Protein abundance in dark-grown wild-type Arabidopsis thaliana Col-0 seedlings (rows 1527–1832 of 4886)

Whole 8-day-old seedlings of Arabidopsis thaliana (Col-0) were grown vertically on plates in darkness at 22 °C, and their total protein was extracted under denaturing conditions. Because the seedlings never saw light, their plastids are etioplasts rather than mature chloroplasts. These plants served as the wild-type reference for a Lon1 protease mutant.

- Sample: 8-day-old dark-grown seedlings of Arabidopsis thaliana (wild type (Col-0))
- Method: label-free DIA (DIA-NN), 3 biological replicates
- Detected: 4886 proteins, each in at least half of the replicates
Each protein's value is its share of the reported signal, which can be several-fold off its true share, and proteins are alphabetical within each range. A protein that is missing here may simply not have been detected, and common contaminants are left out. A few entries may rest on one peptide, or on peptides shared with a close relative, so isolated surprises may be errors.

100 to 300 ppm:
Symbol,Protein name
AIG2C,Protein AIG2 C
ARPN,Basic blue protein
At2g29340,Tropinone reductase homolog At2g29340
At4g15610,CASP-like protein 1D1
At4g39970,Haloacid dehalogenase-like hydrolase domain-containing protein At4g39970
AXR4,Protein AUXIN RESPONSE 4
CAO,"Signal recognition particle 43 kDa protein, chloroplastic"
CLPP2,"ATP-dependent Clp protease proteolytic subunit 2, mitochondrial"
CSD2,"Superoxide dismutase [Cu-Zn] 2, chloroplastic"
FDC2,"Ferredoxin C 2, chloroplastic"
FIS1A,Mitochondrial fission 1 protein A
FSD3,"Superoxide dismutase [Fe] 3, chloroplastic"
GLX2-4,"Probable hydroxyacylglutathione hydrolase 2, chloroplastic"
KDSA2/KDSA1,2-dehydro-3-deoxyphosphooctonate aldolase 2
MES10,Methylesterase 10
MGL,Methionine gamma-lyase
MOCS2,Molybdopterin synthase catalytic subunit
ND1,NADH-ubiquinone oxidoreductase chain 1
NHL3,NDR1/HIN1-like protein 3
P58IPK,DnaJ protein P58IPK homolog
PABN1,Polyadenylate-binding protein 1
PH1,Pleckstrin homology domain-containing protein 1
PPL1,"PsbP-like protein 1, chloroplastic"
PTAC10,Protein PLASTID TRANSCRIPTIONALLY ACTIVE 10
SKD1,Protein SUPPRESSOR OF K(+) TRANSPORT GROWTH DEFECT 1
SSL12,Protein STRICTOSIDINE SYNTHASE-LIKE 12
TGD2,"Protein TRIGALACTOSYLDIACYLGLYCEROL 2, chloroplastic"
TPR1/TPR4/TPR3/…,Topless-related protein 1
UGT80A2,Sterol 3-beta-glucosyltransferase UGT80A2
VIPP1,"Membrane-associated protein VIPP1, chloroplastic"

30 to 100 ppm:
Gene,Name
ABCB28,ABC transporter B family member 28
ABCI9/ABCI8,Iron-sulfur cluster assembly SufBD family protein ABCI9
ACA4/ACA1/ACA11,"Calcium-transporting ATPase 4, plasma membrane-type"
AGD7/AGD6,ADP-ribosylation factor GTPase-activating protein AGD7
AGD8/AGD9,Probable ADP-ribosylation factor GTPase-activating protein AGD8
AGM1,Arabinogalactan O-methyltransferase 1
ALB3,"Inner membrane protein ALBINO3, chloroplastic"
ALY4/ALY3,THO complex subunit 4D
AMI1,Amidase 1
At1g02150,Pentatricopeptide repeat-containing protein At1g02150
At1g06550,3-hydroxyisobutyryl-CoA hydrolase-like protein 5
At1g06650/At1g06640/At5g59540/…,1-aminocyclopropane-1-carboxylate oxidase homolog 3
At1g06900,Nardilysin-like
At1g14010,Transmembrane emp24 domain-containing protein p24delta7
At1g14650,Probable splicing factor 3A subunit 1
At1g17220,"Translation initiation factor IF-2, chloroplastic"
At1g18250,Thaumatin-like protein
At1g22430,Alcohol dehydrogenase-like 1
At1g26460,"Pentatricopeptide repeat-containing protein At1g26460, mitochondrial"
At1g33811,GDSL esterase/lipase At1g33811
At2g19790,AP-4 complex subunit sigma
At2g20050/At2g20040,Protein phosphatase 2C and cyclic nucleotide-binding/kinase domain-containing protein
At2g20490,H/ACA ribonucleoprotein complex subunit 3-like protein
At2g23090,Uncharacterized protein At2g23090
At2g23200/THE1/HERK1/…,Probable receptor-like protein kinase At2g23200
At2g25830,Probable transcriptional regulatory protein At2g25830
At2g35010,"Thioredoxin O1, mitochondrial"
At2g37500,"Arginine biosynthesis bifunctional protein ArgJ, chloroplastic"
At3g02730,"Thioredoxin F1, chloroplastic"
At3g05150,Sugar transporter ERD6-like 8
At3g05190/At5g27410,Branched-chain-amino-acid aminotransferase-like protein 1
At3g13160/PCMP-E29,Small ribosomal subunit protein mS79 (rPPR3b)
At3g48380,Probable Ufm1-specific protease
At3g51890/At2g20760,Clathrin light chain 3
At3g53040/ECP63,Late embryogenesis abundant protein At3g53040
At3g63540,"Thylakoid lumenal 19 kDa protein, chloroplastic"
At4g02530,"Thylakoid lumenal 16.5 kDa protein, chloroplastic"
At4g13200,"Uncharacterized protein At4g13200, chloroplastic"
At4g14100,Uncharacterized protein At4g14100
At4g18930,Cyclic phosphodiesterase
At4g18970/At5g45670,GDSL esterase/lipase At4g18970
At4g30140,GDSL esterase/lipase At4g30140
At4g31790,Probable diphthine methyl ester synthase
At4g33760,"Aspartate--tRNA ligase, chloroplastic/mitochondrial"
At4g34215,Probable carbohydrate esterase At4g34215
At4g34730,"Probable ribosome-binding factor A, chloroplastic"
At4g35850,"Pentatricopeptide repeat-containing protein At4g35850, mitochondrial"
At4g36700,Vicilin-like seed storage protein At4g36700
At4g39756,Putative F-box/kelch-repeat protein At4g39756
At5g14170,SWI/SNF complex component SNF12 homolog
At5g16150,Plastidic glucose transporter 4
At5g16450/At3g02770,Putative 4-hydroxy-4-methyl-2-oxoglutarate aldolase 2
At5g27430,Signal peptidase complex subunit 3B
At5g34940,Heparanase-like protein 3
At5g42850,Thioredoxin-like protein Clot
ATG3,Autophagy-related protein 3
BCE2,"Lipoamide acyltransferase component of branched-chain alpha-keto acid dehydrogenase complex, mitochondrial"
BCHC2,BEACH domain-containing protein C2
BET11,Bet1-like SNARE 1-1
BETAA-AD,Beta-adaptin-like protein A
BON2/BON1,Protein BONZAI 2
BSK3/BSK2/BSK6,Serine/threonine-protein kinase BSK3
BXL2,Probable beta-D-xylosidase 2
CALS3/CALS2/CALS12/…,Callose synthase 3
CALS9/CALS10/CALS12/…,Callose synthase 9
CBBY,CBBY-like protein
CCB1,"Protein COFACTOR ASSEMBLY OF COMPLEX C SUBUNIT B CCB1, chloroplastic"
CCR1/CCR2,Cinnamoyl-CoA reductase 1
CCR4-1/CCR4-2,Carbon catabolite repressor protein 4 homolog 1
CDI,Protein CDI
CEQORH,Chloroplast envelope quinone oxidoreductase homolog
CESA1/CESA2/CESA5/…,Cellulose synthase A catalytic subunit 1 [UDP-forming]
CHI1,Chalcone--flavanone isomerase 1
ChlADR2/At3g03980,"NADPH-dependent aldehyde reductase 2, chloroplastic"
CID3/CID4,Polyadenylate-binding protein-interacting protein 3
CKA4/CKA3/CKA2/…,"Casein kinase II subunit alpha-4, chloroplastic"
CML20,Probable calcium-binding protein CML20
CML35,Probable calcium-binding protein CML35
CPFTSY,"Cell division protein FtsY homolog, chloroplastic"
CPK31,Calcium-dependent protein kinase 31
CPK9/CPK29/CPK21/…,Calcium-dependent protein kinase 9
CPP1,"Protein CHAPERONE-LIKE PROTEIN OF POR1, chloroplastic"
CSI1,Protein CELLULOSE SYNTHASE INTERACTIVE 1
CSLE1,Cellulose synthase-like protein E1
CSN1,COP9 signalosome complex subunit 1
CSN5A,COP9 signalosome complex subunit 5a
CYN,Cyanate hydratase
CYP21-4,Peptidyl-prolyl cis-trans isomerase CYP21-4
CYP71B6/CYP71B13,Cytochrome P450 71B6
DEGP7,Protease Do-like 7
DGK7/DGK4,Diacylglycerol kinase 7
DIR7,Dirigent protein 7
DJA6,"Chaperone protein dnaJ A6, chloroplastic"
DPMS1,Dolichol-phosphate mannosyltransferase subunit 1
DRG3,Developmentally-regulated G-protein 3
DSK2B/DSK2A,Ubiquitin domain-containing protein DSK2b
DSP4,Inositol diphosphatase DSP4
DVR,"Divinyl chlorophyllide a 8-vinyl-reductase, chloroplastic"
EBM,Mannosylglycoprotein endo-beta-mannosidase
ECH2,"Enoyl-CoA hydratase 2, peroxisomal"
EMB2731,ER membrane protein complex subunit 8/9 homolog
EPSIN2/EPSIN3,Clathrin interactor EPSIN 2
ERDJ3B,DnaJ protein ERDJ3B
ETFA,"Electron transfer flavoprotein subunit alpha, mitochondrial"
EXLA1/EXLA2,Expansin-like A1
EXO,Protein EXORDIUM
FAP1,Fatty-acid-binding protein 1
FAX3,"Protein FATTY ACID EXPORT 3, chloroplastic"
FD3,"Ferredoxin-3, chloroplastic"
FDC1,"Ferredoxin C 1, chloroplastic"
FKFBP,"6-phosphofructo-2-kinase/fructose-2,6-bisphosphatase"
FLN1,"Fructokinase-like 1, chloroplastic"
FLN2,"Fructokinase-like 2, chloroplastic"
FREE1,Protein FREE1
FTIP4/FTIP3,FT-interacting protein 4
FTSHI5,"Probable inactive ATP-dependent zinc metalloprotease FTSHI 5, chloroplastic"
GAE4/GAE6/GAE1/…,UDP-glucuronate 4-epimerase 4
GAUT3/GAUT9/GAUT1/…,Probable galacturonosyltransferase 3
GEBPL,GLABROUS1 enhancer-binding protein-like
GER1/GER2,GDP-L-fucose synthase 1
GGH2/GGH1/GGH3,Gamma-glutamyl hydrolase 2
GLDH,"L-galactono-1,4-lactone dehydrogenase, mitochondrial"
GSTL3,Glutathione S-transferase L3
GSTU17,Glutathione S-transferase U17
GSTU20/GSTU25/GSTU24/…,Glutathione S-transferase U20
HDA19/HDA6,Histone deacetylase 19
HISN7,"Bifunctional phosphatase IMPL2, chloroplastic"
HP30-1,Chloroplastic import inner membrane translocase subunit HP30-1
HP30-2,Chloroplastic import inner membrane translocase subunit HP30-2
HSP70-16,Heat shock 70 kDa protein 16
IBR3,Probable acyl-CoA dehydrogenase IBR3
INVE,"Alkaline/neutral invertase E, chloroplastic"
KCS11/KCS8/KCS2/…,3-ketoacyl-CoA synthase 11
KCS19,3-ketoacyl-CoA synthase 19
KDSB,"3-deoxy-manno-octulosonate cytidylyltransferase, mitochondrial"
LEA14,Probable desiccation-related protein LEA14
LEA29,Late embryogenesis abundant protein 29
LGALDH,L-galactose dehydrogenase
LPA3,Protein LPA3
LRX2/LRX4/LRX5/…,Leucine-rich repeat extensin-like protein 2
LSM7,Sm-like protein LSM7
LSMT-L,"[Fructose-bisphosphate aldolase]-lysine N-methyltransferase, chloroplastic"
LTPG7,Non-specific lipid transfer protein GPI-anchored 7
MAP65-2/MAP65-1,65-kDa microtubule-associated protein 2
MBS2,Protein METHYLENE BLUE SENSITIVITY 2
MET1,"Protein MET1, chloroplastic"
MIK2,MDIS1-interacting receptor like kinase 2
MORF8,"Multiple organellar RNA editing factor 8, chloroplastic/mitochondrial"
MSI1,Histone-binding protein MSI1
MSL9,Mechanosensitive ion channel protein 9
MSR2/MSR1,Protein MANNAN SYNTHESIS-RELATED 2
MSRA3/MRSA2,Peptide methionine sulfoxide reductase A3
MTPA2/MTP1,Metal tolerance protein A2
NAGK,"Acetylglutamate kinase, chloroplastic"
NBP35,Cytosolic Fe-S cluster assembly factor NBP35
NCBP,Eukaryotic translation initiation factor NCBP
ndhH,"NAD(P)H-quinone oxidoreductase subunit H, chloroplastic"
NIC1,Nicotinamidase 1
NIFS1,"Cysteine desulfurase, mitochondrial"
NPF8.1,Protein NRT1/ PTR FAMILY 8.1
NPF8.3,Protein NRT1/ PTR FAMILY 8.3
NUP93B/NUP93A,Nuclear pore complex protein NUP93B
OBGL,"GTP-binding protein OBGC, chloroplastic"
OEP24A,"Outer envelope pore protein 24A, chloroplastic"
ORP3C/ORP3A/ORP3B,Oxysterol-binding protein-related protein 3C
OVA4,"Tryptophan--tRNA ligase, chloroplastic/mitochondrial"
OVA7,"Serine--tRNA ligase, chloroplastic/mitochondrial"
PAD2/PAD1,Proteasome subunit alpha type-7-B
PAL1/PAL2/PAL3/…,Phenylalanine ammonia-lyase 1
PAT1/SCL5,"Anthranilate phosphoribosyltransferase, chloroplastic"
PATROL1,Protein unc-13 homolog
PDAT1,Phospholipid:diacylglycerol acyltransferase 1
PDF1B,"Peptide deformylase 1B, chloroplastic/mitochondrial"
PDIL1-5/PDIL1-6,Protein disulfide isomerase-like 1-5
PDIL2-2,Protein disulfide-isomerase like 2-2
PDR2,Probable manganese-transporting ATPase PDR2
PERK1,Proline-rich receptor-like protein kinase PERK1
petD,Cytochrome b6-f complex subunit 4
PETE,"Plastocyanin minor isoform, chloroplastic"
PFD2,Prefoldin subunit 2
PI4KA1,Phosphatidylinositol 4-kinase alpha 1
PLDBETA1/PLDGAMMA1,Phospholipase D beta 1
PMEI7,Pectinesterase inhibitor 7
PNSB2,"Photosynthetic NDH subunit of subcomplex B 2, chloroplastic"
PPC4-2/At4g31860,Probable protein phosphatase 2C 21
PRA1A1,PRA1 family protein A1
PRFB1,"Peptide chain release factor PrfB1, chloroplastic"
PRMT10,Protein arginine N-methyltransferase PRMT10
psaC,Photosystem I iron-sulfur center
PSB27-1,"Photosystem II repair protein PSB27-H1, chloroplastic"
PSD3,Phosphatidylserine decarboxylase proenzyme 3
PUMP5,Mitochondrial uncoupling protein 5
PUX2,Plant UBX domain-containing protein 2
PUX4/PUX3,Plant UBX domain-containing protein 4
PUX5,Plant UBX domain-containing protein 5
PXG3,Probable peroxygenase 3
PYD2,Dihydropyrimidinase
PYR4,"Dihydroorotase, mitochondrial"
PYRD,"Dihydroorotate dehydrogenase (quinone), mitochondrial"
RAD23D/RAD23C,Ubiquitin receptor RAD23d
RALFL33/RALFL22,Protein RALF-like 33
RALFL34,Protein RALF-like 34
RBG4,"Glycine-rich RNA-binding protein 4, mitochondrial"
RBP45A,Polyadenylate-binding protein RBP45A
RD22,BURP domain protein RD22
RD29A,Low-temperature-induced 78 kDa protein
RE/RER1/VAMP727,"Protein RETICULATA, chloroplastic"
RNS2,Ribonuclease 2
RPP1A,Large ribosomal subunit protein P1w
RPP1C,Large ribosomal subunit protein P1y
RPP3A,Large ribosomal subunit protein P3z
RPS15AA/RPS15AD,Small ribosomal subunit protein uS8z/uS8w
RS2Z33/RS2Z32,Serine/arginine-rich splicing factor RS2Z33
RZ1C,Glycine-rich RNA-binding protein RZ1C
SAC8/SAC7,Phosphoinositide phosphatase SAC8
SAMC2/SAMC1,"Probable S-adenosylmethionine carrier 2, chloroplastic"
SAT5,Serine acetyltransferase 5
SCAMP3,Secretory carrier-associated membrane protein 3
SCL30A,Serine/arginine-rich SC35-like splicing factor SCL30A
SCPL26,Serine carboxypeptidase-like 26
SCPL49,Serine carboxypeptidase-like 49
SCPL9/SCPL11/SCPL1/…,Serine carboxypeptidase-like 9
SDP6,"Glycerol-3-phosphate dehydrogenase SDP6, mitochondrial"
SEC15B,Exocyst complex component SEC15B
SEC3A,Exocyst complex component SEC3A
SEC8,Exocyst complex component SEC8
SECA2/SECA1,"Protein translocase subunit SECA2, chloroplastic"
SECE1,Preprotein translocase subunit SECE1
SEOB,Protein SIEVE ELEMENT OCCLUSION B
SERK1/BAK1,Somatic embryogenesis receptor kinase 1
SIP1-1,Aquaporin SIP1-1
SNX1,Sorting nexin 1
SNX2B/SNX2A,Sorting nexin 2B
SOT12/SOT15/STO9/…,Cytosolic sulfotransferase 12
SP1L3,Protein SPIRAL1-like 3
SPR1,Protein SPIRAL1
SPS4/SPS3/SPS1/…,Sucrose-phosphate synthase 4
SRC2,Protein SRC2 homolog
SRP-54C,Signal recognition particle subunit SRP54 3
STR10,Rhodanese-like domain-containing protein 10
SUC1/SUC7,Sucrose transport protein SUC1
SVR3,"Putative elongation factor TypA-like SVR3, chloroplastic"
TFCB,Tubulin-folding cofactor B
TIC214,Protein TIC 214
TIC55,"Protein TIC 55, chloroplastic"
TIC62,"Protein TIC 62, chloroplastic"
TIM9,Mitochondrial import inner membrane translocase subunit TIM9
TIR1/GRH1,Protein TRANSPORT INHIBITOR RESPONSE 1
TMK1/TMK4/TMK3,Receptor protein kinase TMK1
TOM20-2,Mitochondrial import receptor subunit TOM20-2
TOM6,Mitochondrial import receptor subunit TOM6 homolog
TOR1,Microtubule-associated protein TORTIFOLIA1
TPS5/TPS10/TPS8/…,"Alpha,alpha-trehalose-phosphate synthase [UDP-forming] 5"
TRS120,Trafficking protein particle complex II-specific subunit 120 homolog
TRS130,Trafficking protein particle complex II-specific subunit 130 homolog
UCH3,Ubiquitin carboxyl-terminal hydrolase 3
UGT72B3/UGT72B1,UDP-glycosyltransferase 72B3
UGT85A7/UGT85A5/UGT85A2/…,UDP-glycosyltransferase 85A7
UPF1,Regulator of nonsense transcripts 1 homolog
UPL1/UPL2,E3 ubiquitin-protein ligase UPL1
UREG,Urease accessory protein G
URH1,Uridine nucleosidase 1
VHA-a1,V-type proton ATPase subunit a1
VPS2.1,Vacuolar protein sorting-associated protein 2 homolog 1
VPS26A/VPS26B,Vacuolar protein sorting-associated protein 26A
VSR3/VSR1/VSR4,Vacuolar-sorting receptor 3
VSR7/VSR6,Vacuolar-sorting receptor 7
VTC4,Inositol-phosphate phosphatase
VTE1,"Tocopherol cyclase, chloroplastic"
WAT1,Protein WALLS ARE THIN 1
WDL5,Protein WVD2-like 5
WDR12,Ribosome biogenesis protein WDR12 homolog
WHY3/WHY1,"Single-stranded DNA-binding protein WHY3, chloroplastic"
XDH1,Xanthine dehydrogenase 1
YIP4B,Protein YIP4b
YSL6,Probable metal-nicotianamine transporter YSL6